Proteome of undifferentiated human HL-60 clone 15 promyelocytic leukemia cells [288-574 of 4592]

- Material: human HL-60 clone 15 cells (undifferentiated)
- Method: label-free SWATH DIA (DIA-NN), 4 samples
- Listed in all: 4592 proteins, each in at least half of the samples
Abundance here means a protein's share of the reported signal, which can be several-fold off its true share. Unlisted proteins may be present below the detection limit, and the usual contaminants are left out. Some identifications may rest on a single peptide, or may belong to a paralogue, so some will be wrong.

- DAD1 — 590 ppm
- SHMT2 — 580 ppm
- HNRNPAB — 580 ppm
- RPS11 — 580 ppm
- PAICS — 570 ppm
- EIF6 — 570 ppm
- IDH2 — 570 ppm
- XRCC6 — 570 ppm
- RPL5 — 570 ppm
- RPL18A — 570 ppm
- SRP9 — 570 ppm
- PPA1 — 570 ppm
- KHDRBS1 — 570 ppm
- RPL23A — 560 ppm
- GLO1 — 560 ppm
- ACAT2 — 560 ppm
- TSPO — 560 ppm
- RPL13A — 550 ppm
- PCBP2 — 550 ppm
- FDPS — 550 ppm
- STT3A — 540 ppm
- ATP5MG — 540 ppm
- KHSRP — 540 ppm
- G6PD — 540 ppm
- MCM3 — 540 ppm
- DDT — 540 ppm
- MCM4 — 540 ppm
- RPL3 — 530 ppm
- TMEM109 — 530 ppm
- SET — 530 ppm
- VCP — 530 ppm
- MACROH2A1 — 530 ppm
- HSPA2 — 530 ppm, found in 2 of 4
- PSMA4 — 520 ppm
- ICAM3 — 520 ppm
- SNRPB/SNRPN — 520 ppm
- SNRPD1 — 520 ppm
- DARS1 — 520 ppm
- HDGF — 520 ppm
- FKBP2 — 510 ppm
- CS — 510 ppm
- ANP32E — 510 ppm
- LRRC59 — 510 ppm
- GNB1/GNB2/GNB4 — 510 ppm
- MCM5 — 510 ppm
- RANBP1 — 510 ppm
- U2AF2 — 500 ppm
- HNRNPL — 500 ppm
- MT-CO2 — 500 ppm
- LMAN1 — 500 ppm
- ATP5MF — 500 ppm
- HMGCS1 — 500 ppm
- SAR1A/SAR1B — 500 ppm
- HNRNPF — 500 ppm
- PYGL/PYGB/PYGM — 490 ppm
- RPL9 — 490 ppm
- RPL8 — 490 ppm
- HNRNPH1 — 490 ppm
- EIF4H — 490 ppm
- APMAP — 490 ppm
- BPI — 480 ppm
- PDIA4 — 480 ppm
- SRM — 480 ppm
- NAMPT — 480 ppm
- HAS1 — 480 ppm
- VIM — 480 ppm
- TMPO — 480 ppm
- SH3BGRL — 470 ppm
- DUT — 470 ppm
- VDAC2 — 470 ppm
- TUBB4B — 470 ppm
- EEF1B2 — 470 ppm
- CCT7 — 470 ppm
- FASN — 470 ppm
- GDI1/GDI2 — 470 ppm
- RALY — 470 ppm
- MYADM — 460 ppm
- EIF5A — 460 ppm
- PHB2 — 460 ppm
- VDAC1 — 450 ppm
- IDH1/IDH2 — 450 ppm
- SH3BGRL3 — 450 ppm
- NASP — 450 ppm
- CHI3L1 — 450 ppm
- RPS24 — 450 ppm
- VAPA — 450 ppm
- RAB27A — 450 ppm
- SERBP1 — 440 ppm
- RAC3/RAC1 — 440 ppm
- NARS1 — 440 ppm
- RPL31 — 440 ppm
- STIP1 — 440 ppm
- ARL8A/ARL8B — 440 ppm
- RNH1 — 440 ppm
- ESYT1 — 440 ppm
- NAP1L1 — 440 ppm
- PRPS2/PRPS1 — 440 ppm
- ECH1 — 440 ppm
- FUS — 440 ppm
- CLTA — 440 ppm
- CYB5B — 440 ppm
- DDX17 — 440 ppm
- PSMA6 — 440 ppm
- SERPINB1 — 440 ppm
- SSB — 430 ppm
- ST13 — 430 ppm
- UBA1 — 430 ppm
- ALYREF — 430 ppm
- GGH — 430 ppm
- AZU1 — 430 ppm
- CACYBP — 430 ppm
- ARF1 — 430 ppm
- MCM6 — 430 ppm
- RAB1A/RAB1C/RAB1B — 420 ppm
- PTPN6 — 420 ppm
- GOT2 — 420 ppm
- TOMM22 — 420 ppm
- MCM2 — 420 ppm
- SFPQ — 420 ppm
- PYCARD — 420 ppm
- GDI2 — 420 ppm
- CAPG — 420 ppm
- ILF2 — 420 ppm
- LRPPRC — 410 ppm
- CCT5 — 410 ppm
- RPL14 — 410 ppm
- EEF1D — 410 ppm
- CD47 — 410 ppm
- RPS26 — 410 ppm
- HADHB — 410 ppm
- TMX1 — 410 ppm
- RPS29 — 410 ppm
- PRKDC — 400 ppm
- HADHA — 400 ppm
- SRSF7 — 400 ppm
- RHOG — 400 ppm
- RPL27 — 400 ppm
- SURF4 — 400 ppm
- ATP5F1D — 400 ppm
- HDAC1/HDAC2 — 400 ppm
- LMAN2 — 400 ppm
- FERMT3 — 390 ppm
- SUMO3/SUMO2/SUMO4 — 390 ppm
- ATP5PO — 390 ppm
- GLUD1 — 390 ppm
- BCAP31 — 390 ppm
- VDAC3 — 390 ppm
- CDC37 — 390 ppm
- PSME1 — 390 ppm
- CYCS — 390 ppm
- SFXN1 — 390 ppm
- RAB10 — 390 ppm
- DEK — 380 ppm
- RPSA — 380 ppm
- EML6 — 380 ppm
- RPL35A — 380 ppm
- COX4I1 — 380 ppm
- ATP5PD — 380 ppm
- ESD — 380 ppm
- MYDGF — 380 ppm
- PAFAH1B2 — 380 ppm
- HNRNPDL — 370 ppm
- ATP1B3 — 370 ppm
- PARP1 — 370 ppm
- TXNDC5 — 370 ppm
- GART — 370 ppm
- RPS27 — 370 ppm
- U2AF1 — 370 ppm
- TLN1 — 370 ppm
- LBR — 370 ppm
- PPIH — 370 ppm
- RALYL — 360 ppm
- TXNL1 — 360 ppm
- SLC25A1 — 360 ppm
- UBE2V1 — 360 ppm
- DDX5/DDX17 — 360 ppm
- GBE1 — 360 ppm
- DHX9 — 360 ppm
- ANPEP — 360 ppm
- PSMB1 — 360 ppm
- PRMT1 — 350 ppm
- ILF3 — 350 ppm
- YWHAH — 350 ppm
- NUTF2 — 350 ppm
- RUVBL1 — 350 ppm
- DDX21 — 350 ppm
- PPP1CC/PPP1CA/PPP1CB — 350 ppm
- ITGAM — 350 ppm
- RPL23 — 350 ppm
- PAK2 — 350 ppm
- PSMA5 — 340 ppm
- PSMB6 — 340 ppm
- UBE2D3/UBE2D2 — 340 ppm
- SSRP1 — 340 ppm
- TARS1 — 340 ppm
- CREG1 — 340 ppm
- FBL — 340 ppm
- VAPB/VAPA — 340 ppm
- RUVBL2 — 340 ppm
- CNDP2 — 330 ppm
- ABCB6 — 330 ppm
- FUBP3 — 330 ppm
- RAB6A/RAB6B — 330 ppm
- CAD — 330 ppm
- ELAVL1 — 330 ppm
- ARPC1B — 330 ppm
- VPS35 — 330 ppm
- HADH — 330 ppm
- PRDX4 — 330 ppm
- FKBP4 — 330 ppm
- ATP1A1 — 330 ppm
- RAB3D/RAB3A/RAB13/… — 330 ppm
- AVIL — 320 ppm
- ACP1 — 320 ppm
- HMGA1 — 320 ppm
- IQGAP1 — 320 ppm
- COPA — 320 ppm
- PSMA3 — 320 ppm
- FLNC — 320 ppm
- ANXA11 — 320 ppm
- ATIC — 320 ppm
- EIF3CL/EIF3C — 320 ppm
- HNRNPA3 — 320 ppm
- GRPEL1 — 320 ppm
- COX7A2 — 320 ppm
- COPB1 — 320 ppm
- RCC2 — 320 ppm
- CAPZA1 — 310 ppm
- RPL10 — 310 ppm
- OLA1 — 310 ppm
- VPS4B — 310 ppm
- RCC1 — 310 ppm
- SEC61A1/SEC61A2 — 310 ppm
- FUBP1 — 310 ppm
- SSR4 — 310 ppm
- IMMT — 310 ppm
- ITGB2 — 310 ppm
- RAD23B — 310 ppm
- TUBA4B — 310 ppm
- SUPT16H — 310 ppm
- PDCD6IP — 310 ppm
- DDX50/DDX21 — 310 ppm
- RBM39 — 310 ppm
- KARS1 — 300 ppm
- RETN — 300 ppm
- MTHFD1 — 300 ppm
- ACADM — 300 ppm
- PRPF19 — 300 ppm
- HMGN1 — 300 ppm
- MAGOH/MAGOHB — 300 ppm
- NUDC — 300 ppm
- IPO5 — 300 ppm
- PSMB2 — 300 ppm
- PDCD4 — 300 ppm
- NCF1C/NCF1 — 300 ppm
- BOLA2 — 300 ppm
- SCP2 — 300 ppm
- BZW1 — 300 ppm
- TMA7 — 300 ppm
- LASP1 — 300 ppm
- FAU — 300 ppm
- GCA — 290 ppm
- POLD1 — 290 ppm
- DHX15 — 290 ppm
- PTBP2 — 290 ppm, found in 3 of 4
- ACAT1 — 290 ppm
- HSD17B10 — 290 ppm
- LSM3 — 290 ppm
- RPL21 — 290 ppm
- PSMA2 — 290 ppm
- ADH5 — 290 ppm
- APEH — 290 ppm
- CHN1 — 290 ppm
- UFM1 — 290 ppm
- NUDT21 — 280 ppm
- PSMA1 — 280 ppm
- APRT — 280 ppm
- ETFA — 280 ppm
- MLEC — 280 ppm
- YWHAE — 280 ppm
- ARG1 — 280 ppm
- RPL36 — 280 ppm
- ETFB — 280 ppm
- FLNB/FLNA/FLNC — 280 ppm
- DBI — 280 ppm
- RPL32 — 270 ppm
- CYRIB — 270 ppm